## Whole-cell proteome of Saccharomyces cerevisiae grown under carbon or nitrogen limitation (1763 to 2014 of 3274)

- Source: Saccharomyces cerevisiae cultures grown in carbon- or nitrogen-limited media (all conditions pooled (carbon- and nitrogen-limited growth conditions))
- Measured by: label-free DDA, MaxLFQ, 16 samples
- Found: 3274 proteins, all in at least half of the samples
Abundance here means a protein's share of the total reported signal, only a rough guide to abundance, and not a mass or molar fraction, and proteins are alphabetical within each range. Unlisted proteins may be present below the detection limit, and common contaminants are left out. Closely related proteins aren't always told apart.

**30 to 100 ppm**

| gene | protein id | name |
| --- | --- | --- |
| AAT1 | Q01802 | Aspartate aminotransferase, mitochondrial |
| ABP140 | Q08641 | tRNA(Thr) (cytosine(32)-N(3))-methyltransferase |
| AIM21 | P40563 | Altered inheritance of mitochondria protein 21 |
| AKL1 | P38080 | Serine/threonine-protein kinase AKL1 |
| ALG12 | P53730 | Dol-P-Man:Man(7)GlcNAc(2)-PP-Dol alpha-1,6-mannosyltransferase |
| ALT2 | P52892 | Inactive alanine aminotransferase |
| ANR2 | P36090 | Uncharacterized protein ANR2 |
| APA2 | P22108 | Diadenosine 5',5'''-P1,P4-tetraphosphate phosphorylase 2 |
| APL5 | Q08951 | AP-3 complex subunit delta |
| APL6 | P46682 | AP-3 complex subunit beta |
| ATF2 | P53296 | Alcohol O-acetyltransferase 2 |
| ATG19 | P35193 | Autophagy-related protein 19 |
| AVT7 | P40501 | Vacuolar amino acid transporter 7 |
| BDF1 | P35817 | Bromodomain-containing factor 1 |
| BEM3 | P32873 | GTPase-activating protein BEM3 |
| BFR2 | Q06631 | Protein BFR2 |
| BMS1 | Q08965 | Ribosome biogenesis protein BMS1 |
| BUD7 | Q08754 | Bud site selection protein 7 |
| BUG1 | Q12191 | Binder of USO1 and GRH1 protein 1 |
| CCR4 | P31384 | CCR4-Not complex 3'-5'-exoribonuclease subunit Ccr4 |
| CDC31 | P06704 | Cell division control protein 31 |
| CEG1 | Q01159 | mRNA-capping enzyme subunit alpha |
| CGI121 | Q03705 | EKC/KEOPS complex subunit CGI121 |
| CLP1 | Q08685 | mRNA cleavage and polyadenylation factor CLP1 |
| COA1 | P40452 | Cytochrome c oxidase assembly factor 1 |
| COG1 | P53079 | Conserved oligomeric Golgi complex subunit 1 |
| COG2 | P53271 | Conserved oligomeric Golgi complex subunit 2 |
| COG4 | Q06096 | Conserved oligomeric Golgi complex subunit 4 |
| COG6 | P53959 | Conserved oligomeric Golgi complex subunit 6 |
| CPR7 | P47103 | Peptidyl-prolyl cis-trans isomerase CYP7 |
| DAS2 | Q12084 | Putative uridine kinase DAS2 |
| DBF2 | P22204 | Cell cycle protein kinase DBF2 |
| DBP10 | Q12389 | ATP-dependent RNA helicase DBP10 |
| DBP8 | P38719 | ATP-dependent RNA helicase DBP8 |
| DBP9 | Q06218 | ATP-dependent RNA helicase DBP9 |
| DCR2 | Q05924 | Phosphatase DCR2 |
| DFR1 | P07807 | Dihydrofolate reductase |
| DIM1 | P41819 | Dimethyladenosine transferase |
| DPP1 | Q05521 | Diacylglycerol pyrophosphate phosphatase 1 |
| DSL1 | P53847 | Protein transport protein DSL1 |
| DYN2 | Q02647 | Dynein light chain 1, cytoplasmic |
| ECM14 | P38836 | Inactive metallocarboxypeptidase ECM14 |
| ECM4 | P36156 | Glutathione S-transferase omega-like 2 |
| ECT1 | P33412 | Ethanolamine-phosphate cytidylyltransferase |
| EDC3 | P39998 | Enhancer of mRNA-decapping protein 3 |
| EHD3 | P28817 | Small ribosomal subunit protein mS47 |
| ERG29 | P40207 | Ergosterol biosynthesis protein 29 |
| ERV2 | Q12284 | FAD-linked sulfhydryl oxidase ERV2 |
| ESS1 | P22696 | Peptidyl-prolyl cis-trans isomerase ESS1 |
| FCP1 | Q03254 | RNA polymerase II subunit A C-terminal domain phosphatase |
| FMN1 | Q03778 | Riboflavin kinase |
| FMP52 | P40008 | Protein FMP52, mitochondrial |
| FRE1 | P32791 | Ferric/cupric reductase transmembrane component 1 |
| FTH1 | P38310 | Iron transporter FTH1 |
| FUI1 | P38196 | Uridine permease |
| GAT1 | P43574 | Transcriptional regulatory protein GAT1 |
| GCG1 | P32656 | Glutathione-specific gamma-glutamylcyclotransferase |
| GLO4 | Q12320 | Hydroxyacylglutathione hydrolase, mitochondrial |
| GPA1 | P08539 | Guanine nucleotide-binding protein alpha-1 subunit |
| GPI17 | Q04080 | GPI transamidase component GPI17 |
| GPM3 | Q12326 | Phosphoglycerate mutase 3 |
| GSC2 | P40989 | 1,3-beta-glucan synthase component GSC2 |
| GSH1 | P32477 | Glutamate--cysteine ligase |
| GSY2 | P27472 | Glycogen [starch] synthase isoform 2 |
| HBN1 | Q96VH4 | Putative nitroreductase HBN1 |
| HBS1 | P32769 | Elongation factor 1 alpha-like protein |
| IAH1 | P41734 | Isoamyl acetate-hydrolyzing esterase |
| ICP55 | P40051 | Intermediate cleaving peptidase 55 |
| ISA2 | Q12425 | Iron-sulfur assembly protein 2 |
| ISU1 | Q03020 | Iron sulfur cluster assembly protein 1, mitochondrial |
| ISW1 | P38144 | ISWI chromatin-remodeling complex ATPase ISW1 |
| KAP114 | P53067 | Importin subunit beta-5 |
| KAP122 | P32767 | Importin beta-like protein KAP122 |
| KRR1 | P25586 | KRR1 small subunit processome component |
| KTI12 | P34253 | Protein KTI12 |
| LAA1 | P39526 | AP-1 accessory protein LAA1 |
| LOA1 | Q06508 | Lysophosphatidic acid:oleoyl-CoA acyltransferase 1 |
| LSG1 | P53145 | Large subunit GTPase 1 |
| LTP1 | P40347 | Low molecular weight phosphotyrosine protein phosphatase |
| MAK5 | P38112 | ATP-dependent RNA helicase MAK5 |
| MCM2 | P29469 | DNA replication licensing factor MCM2 |
| MCM7 | P38132 | DNA replication licensing factor MCM7 |
| MDE1 | P47095 | Methylthioribulose-1-phosphate dehydratase |
| MDG1 | P53885 | Signal transduction protein MDG1 |
| MDR1 | P53258 | GTPase-activating protein GYP2 |
| MDY2 | Q12285 | Ubiquitin-like protein MDY2 |
| MED7 | Q08278 | Mediator of RNA polymerase II transcription subunit 7 |
| MGR3 | Q04472 | Mitochondrial inner membrane i-AAA protease supercomplex subunit MGR3 |
| MIX17 | Q03667 | Mitochondrial intermembrane space cysteine motif-containing protein MIX17 |
| MIX23 | P38162 | Mitochondrial intermembrane space cysteine motif-containing protein MIX23 |
| MMM1 | P41800 | Maintenance of mitochondrial morphology protein 1 |
| MON2 | P48563 | Protein MON2 |
| MRD1 | Q06106 | Multiple RNA-binding domain-containing protein 1 |
| MRP1 | P10662 | Small ribosomal subunit protein mS43 |
| MRP4 | P32902 | Small ribosomal subunit protein uS2m |
| MRPL13 | Q02204 | Large ribosomal subunit protein mL50 |
| MRPL15 | P36523 | Large ribosomal subunit protein mL57 |
| MRPL22 | P53881 | Large ribosomal subunit protein uL22m |
| MRPL35 | Q06678 | Large ribosomal subunit protein mL38 |
| MSC1 | Q03104 | Meiotic sister chromatid recombination protein 1 |
| MTR3 | P48240 | Exosome complex component MTR3 |
| MTR4 | P47047 | ATP-dependent RNA helicase DOB1 |
| MUK1 | Q02866 | Protein MUK1 |
| NAT2 | P37293 | Putative N-terminal acetyltransferase 2 |
| NBP35 | P52920 | Cytosolic Fe-S cluster assembly factor NBP35 |
| NDC1 | P32500 | Nucleoporin NDC1 |
| NEO1 | P40527 | Phospholipid-transporting ATPase NEO1 |
| NHP6A | P11632 | Non-histone chromosomal protein 6A |
| NOC3 | Q07896 | Nucleolar complex-associated protein 3 |
| NPR1 | P22211 | Nitrogen permease reactivator protein |
| NUF2 | P33895 | Kinetochore protein NUF2 |
| NUP188 | P52593 | Nucleoporin NUP188 |
| NUT1 | P53114 | Mediator of RNA polymerase II transcription subunit 5 |
| PAF1 | P38351 | RNA polymerase II-associated protein 1 |
| PAN3 | P36102 | PAN2-PAN3 deadenylation complex subunit PAN3 |
| PAP1 | P29468 | Poly(A) polymerase |
| PBP4 | Q07362 | Protein PBP4 |
| PBR1 | P53878 | Uncharacterized oxidoreductase YNL181W |
| PBY1 | P38254 | Probable tubulin--tyrosine ligase PBY1 |
| PCT1 | P13259 | Choline-phosphate cytidylyltransferase |
| PDC6 | P26263 | Pyruvate decarboxylase isozyme 3 |
| PDR17 | P53844 | Phosphatidylinositol transfer protein PDR17 |
| PHO90 | P39535 | Low-affinity phosphate transporter PHO90 |
| POL31 | P46957 | DNA polymerase delta small subunit |
| POM152 | P39685 | Nucleoporin POM152 |
| PPH3 | P32345 | Serine/threonine-protein phosphatase 4 catalytic subunit |
| PPT1 | P53043 | Serine/threonine-protein phosphatase T |
| PSH1 | Q12161 | RING finger protein PSH1 |
| PSP2 | P50109 | Protein PSP2 |
| PSY4 | P38193 | Serine/threonine-protein phosphatase 4 regulatory subunit 2 |
| PTC5 | Q12511 | [Pyruvate dehydrogenase [acetyl-transferring]]-phosphatase 1, mitochondrial |
| PTM1 | P32857 | Membrane protein PTM1 |
| PUF3 | Q07807 | mRNA-binding protein PUF3 |
| PXP2 | P47148 | Peroxisomal protein 2 |
| QCR10 | P37299 | Cytochrome b-c1 complex subunit 10, mitochondrial |
| RAD27 | P26793 | Flap endonuclease 1 |
| RAD50 | P12753 | DNA repair protein RAD50 |
| RAD51 | P25454 | DNA repair protein RAD51 |
| RAD53 | P22216 | Serine/threonine-protein kinase RAD53 |
| RBG2 | P53295 | Ribosome-interacting GTPase 2 |
| RCF1 | Q03713 | Respiratory supercomplex factor 1, mitochondrial |
| RCK2 | P38623 | Serine/threonine-protein kinase RCK2 |
| RDH54 | P38086 | DNA repair and recombination protein RDH54 |
| RDL2 | Q08742 | Thiosulfate sulfurtransferase RDL2, mitochondrial |
| RER1 | P25560 | Protein RER1 |
| RFC2 | P40348 | Replication factor C subunit 2 |
| RFC3 | P38629 | Replication factor C subunit 3 |
| RGD2 | P43556 | Rho-GTPase-activating protein RGD2 |
| RGR1 | P19263 | Mediator of RNA polymerase II transcription subunit 14 |
| RIM2 | P38127 | Mitochondrial pyrimidine nucleotide transporter RIM2 |
| RKR1 | Q04781 | E3 ubiquitin-protein ligase listerin |
| RNA14 | P25298 | mRNA 3'-end-processing protein RNA14 |
| ROT2 | P38138 | Glucosidase 2 subunit alpha |
| RPC25 | P35718 | DNA-directed RNA polymerase III subunit RPC8 |
| RPL22B | P56628 | Large ribosomal subunit protein eL22B |
| RQC2 | Q12532 | Ribosome quality control complex subunit 2 |
| RRP40 | Q08285 | Exosome complex component RRP40 |
| RRP7 | P25368 | Ribosomal RNA-processing protein 7 |
| RTS1 | P38903 | Serine/threonine-protein phosphatase 2A 56 kDa regulatory subunit delta isoform |
| RTT10 | Q08924 | tRNA (34-2'-O)-methyltransferase regulator RTT10 |
| SAN1 | P22470 | Protein SAN1 |
| SAP155 | P43612 | SIT4-associating protein SAP155 |
| SCS7 | Q03529 | Ceramide very long chain fatty acid hydroxylase SCS7 |
| SCT1 | P32784 | Glycerol-3-phosphate O-acyltransferase 1 |
| SDA1 | P53313 | Protein SDA1 |
| SDC1 | Q03323 | COMPASS component SDC1 |
| SDH7 | Q04401 | Succinate dehydrogenase assembly factor 3, mitochondrial |
| SEC10 | Q06245 | Exocyst complex component SEC10 |
| SEC12 | P11655 | Guanine nucleotide-exchange factor SEC12 |
| SEC16 | P48415 | COPII coat assembly protein SEC16 |
| SEC65 | P29478 | Signal recognition particle subunit SEC65 |
| SGM1 | P47166 | Protein SGM1 |
| SIF2 | P38262 | SIR4-interacting protein SIF2 |
| SLG1 | P54867 | Protein SLG1 |
| SMD3 | P43321 | Small nuclear ribonucleoprotein Sm D3 |
| SNU71 | P53207 | U1 small nuclear ribonucleoprotein component SNU71 |
| SPT15 | P13393 | TATA-box-binding protein |
| SRP21 | P32342 | Signal recognition particle subunit SRP21 |
| SSF2 | Q12153 | Ribosome biogenesis protein SSF2 |
| SSM4 | P40318 | ERAD-associated E3 ubiquitin-protein ligase DOA10 |
| STE4 | P18851 | Guanine nucleotide-binding protein subunit beta |
| STU2 | P46675 | Protein STU2 |
| SUR7 | P54003 | Protein SUR7 |
| SYH1 | Q02875 | SMY2 homolog 2 |
| SYO1 | Q07395 | Synchronized import protein 1 |
| TAF5 | P38129 | SAGA complex/transcription factor TFIID complex subunit TAF5 |
| THO2 | P53552 | THO complex subunit 2 |
| TIM21 | P53220 | Mitochondrial import inner membrane translocase subunit TIM21 |
| TRA1 | P38811 | SAGA complex/NuA4 acetyltransferase complex subunit TRA1 |
| TSR1 | Q07381 | Ribosome biogenesis protein TSR1 |
| TY1B-PR2/TY1B-DR5 | P0C2J0 | Transposon Ty1-PR2 Gag-Pol polyprotein |
| UBC7 | Q02159 | Ubiquitin-conjugating enzyme E2 7 |
| UBP1 | P25037 | Ubiquitin carboxyl-terminal hydrolase 1 |
| UBX5 | Q06682 | UBX domain-containing protein 5 |
| UFD1 | P53044 | Ubiquitin fusion degradation protein 1 |
| URB2 | P47108 | Nucleolar pre-ribosomal-associated protein 2 |
| URK1 | P27515 | Uridine kinase |
| UTP20 | P35194 | U3 small nucleolar RNA-associated protein 20 |
| UTP6 | Q02354 | U3 small nucleolar RNA-associated protein 6 |
| VAC14 | Q06708 | Vacuole morphology and inheritance protein 14 |
| VPS13 | Q07878 | Intermembrane lipid transfer protein VPS13 |
| VPS35 | P34110 | Vacuolar protein sorting-associated protein 35 |
| WHI2 | P12611 | Growth regulation protein |
| YBL055C | P34220 | Deoxyribonuclease Tat-D |
| YBR287W | P38355 | Uncharacterized transporter YBR287W |
| YDR239C | Q03780 | Uncharacterized protein YDR239C |
| YDR476C | Q03362 | Uncharacterized protein YDR476C |
| YEA6 | P39953 | Mitochondrial nicotinamide adenine dinucleotide transporter 2 |
| YER152C | P10356 | Uncharacterized protein YER152C |
| YFR016C | P43597 | Uncharacterized protein YFR016C |
| YFR018C | P43599 | Uncharacterized protein YFR018C |
| YGL082W | P53155 | Uncharacterized protein YGL082W |
| YGP1 | P38616 | Protein YGP1 |
| YGR026W | P53217 | Uncharacterized membrane protein YGR026W |
| YIP5 | P53108 | Protein YIP5 |
| YJR096W | P47137 | Uncharacterized oxidoreductase YJR096W |
| YKL063C | P35725 | Uncharacterized protein YKL063C |
| YKL069W | P36088 | Free methionine-R-sulfoxide reductase |
| YLR126C | Q12288 | Putative glutamine amidotransferase YLR126C |
| YLR361C-A | Q3E795 | Uncharacterized protein YLR361C-A |
| YLR413W | Q06689 | Cell membrane protein YLR413W |
| YML096W | Q04489 | Asparagine synthetase domain-containing protein YML096W |
| YML6 | P51998 | Large ribosomal subunit protein uL4m |
| YMR130W | Q04223 | Uncharacterized protein YMR130W |
| YNL115C | P53925 | Uncharacterized vacuolar membrane protein YNL115C |
| YOR020W-A | Q3E824 | Uncharacterized protein YOR020W-A |
| YOR238W | Q08634 | Uncharacterized protein YOR238W |
| YPK1 | P12688 | Serine/threonine-protein kinase YPK1 |
| YPR063C | Q12160 | Uncharacterized protein YPR063C |
| YVC1 | Q12324 | Calcium channel YVC1 |
| ZNG1 | P53729 | Zinc-regulated GTPase metalloprotein activator 1 |
| ZTA1 | P38230 | Probable quinone oxidoreductase |

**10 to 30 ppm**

| gene name | accession | protein |
| --- | --- | --- |
| ATP20 | Q12233 | ATP synthase subunit g, mitochondrial |
| CDC123 | Q05791 | Translation initiation factor eIF2 assembly protein |
| COX20 | Q04935 | Cytochrome c oxidase assembly protein COX20, mitochondrial |
| DNF2 | Q12675 | Phospholipid-transporting ATPase DNF2 |
| FBP26 | P32604 | Fructose-2,6-bisphosphatase |
| HCA4 | P20448 | ATP-dependent RNA helicase HCA4 |
| IRC25 | Q07951 | Proteasome chaperone 3 |
| LSM1 | P47017 | LSM1-LSM7 complex subunit LSM1 |
| NSG1 | P38837 | Protein NSG1 |
| PEP5 | P12868 | E3 ubiquitin-protein ligase PEP5 |
| PLB2 | Q03674 | Lysophospholipase 2 |
| POF1 | P25576 | Nicotinamide mononucleotide adenylyltransferase |
| PSY2 | P40164 | Serine/threonine-protein phosphatase 4 regulatory subunit 3 |
| ROK1 | P45818 | ATP-dependent RNA helicase ROK1 |
| RRP15 | Q06511 | Ribosomal RNA-processing protein 15 |
| SRP14 | P38985 | Signal recognition particle subunit SRP14 |
| STP22 | P25604 | Suppressor protein STP22 of temperature-sensitive alpha-factor receptor and arginine permease |
| SUR2 | P38992 | Sphingolipid C4-hydroxylase SUR2 |
| YRB30 | P53107 | Ran-specific GTPase-activating protein 30 |
| YSH1 | Q06224 | Endoribonuclease YSH1 |